GEO07393p1 (Dmel\CG17124), Drosophila melanogaster

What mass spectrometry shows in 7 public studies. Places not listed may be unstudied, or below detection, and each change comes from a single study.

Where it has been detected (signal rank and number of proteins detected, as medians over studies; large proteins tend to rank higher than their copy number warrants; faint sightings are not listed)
- head [rank 2600 of 5300 (3 studies, 1600 to 3200)]
- testis [rank 3600 of 5700 (1 study)]
- prepupa [rank 4200 of 6900 (1 study)]

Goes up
- indirect flight muscles of adult Drosophila melanogaster; salm knockdown vs wild type: 3.2× (n=2)
- whole third instar Drosophila melanogaster larvae; POLγ exonuclease-deficient mtDNA mutator vs tamas wild-type control: 1.7× (n=4)

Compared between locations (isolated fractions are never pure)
- Drosophila melanogaster; jump muscle vs flight muscle: 6.2× higher (n=2)